# PS 42:2

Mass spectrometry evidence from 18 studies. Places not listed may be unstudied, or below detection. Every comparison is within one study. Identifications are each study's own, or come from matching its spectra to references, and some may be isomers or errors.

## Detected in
- liver (Mus musculus); 4 studies
- sciatic nerve (Mus musculus); 3 studies
- cerebral cortex (Mus musculus); 2 studies
- basal ganglia (Mus musculus); 2 studies
- cerebellum (Mus musculus); 2 studies
- hippocampus (Mus musculus); 2 studies
- hypothalamus (Mus musculus); 2 studies
- medulla (Mus musculus); 2 studies
- midbrain (Mus musculus); 2 studies
- pons (Mus musculus); 2 studies
- thalamus (Mus musculus); 2 studies
- bulb (Allium sativum); 1 study
- shoot (Arabidopsis thaliana); 1 study
- leaf (Arabidopsis thaliana); 1 study
- root (Arabidopsis thaliana); 1 study
- HEK293 cells (Homo sapiens); 1 study
- BT-549 cells (Homo sapiens); 1 study
- brain (Mus musculus); 1 study
- ear skin (Mus musculus); 1 study
- blood plasma (Mus musculus); 1 study
- retina (Mus musculus); 1 study
- dorsal root ganglion (Mus musculus); 1 study
- epididymal adipose tissue (Mus musculus); 1 study
- skeletal muscle (Mus musculus); 1 study
- RAW264.7 cells (Mus musculus); 1 study
- olfactory bulb (Mus musculus); 1 study
- lung airways (Mus musculus); 1 study
- heart (Mus musculus); 1 study
- liver tumor (Mus musculus); 1 study
- leaf (Ocimum basilicum); 1 study
- fruit (Solanum lycopersicum); 1 study

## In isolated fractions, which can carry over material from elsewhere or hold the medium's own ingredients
- RAW264.7 cells, dense microsomes (Mus musculus); 1 study
- RAW264.7 cells, mitochondria (Mus musculus); 1 study
- RAW264.7 cells, nucleus (Mus musculus); 1 study
- RAW264.7 cells, plasma membrane (Mus musculus); 1 study
- skeletal muscle, mitochondria (Mus musculus); 1 study

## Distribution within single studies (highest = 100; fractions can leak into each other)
- Mus musculus: medulla 100, pons 96, midbrain 84, thalamus 77, down to olfactory bulb 26

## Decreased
- human BT-549 breast cancer cells; eleostearic acid (25 µM, 8 h) vs vehicle, both with non-targeting siRNA: 1.6x (n=3)
- heart of 75-day-old mice; high fat diet vs control diet, in wild-type mice: 1.9x (n=8)
- heart of 75-day-old mice; CHCHD10 S55L mutant vs wild type, both on control diet: 1.6x (n=8)

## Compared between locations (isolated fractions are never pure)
- brain regions of 92-week-old wild-type C57BL/6N mice; olfactory bulb vs cerebral cortex: 1.6x lower (n=15)